mrpl-58 (Large ribosomal subunit protein mL62), Caenorhabditis elegans

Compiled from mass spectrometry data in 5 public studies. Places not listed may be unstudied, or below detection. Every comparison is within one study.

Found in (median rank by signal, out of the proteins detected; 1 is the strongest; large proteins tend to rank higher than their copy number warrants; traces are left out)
- whole organism [no. 1700 of 4400 (2 studies, 1700 to 1800)]
- whole animal [no. 2000 of 4700 (2 studies, 1500 to 2400)]

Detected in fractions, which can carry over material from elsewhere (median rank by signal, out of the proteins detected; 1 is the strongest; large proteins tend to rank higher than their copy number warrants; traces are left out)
- whole animal, polysomes [no. 860 of 2900 (1 study)]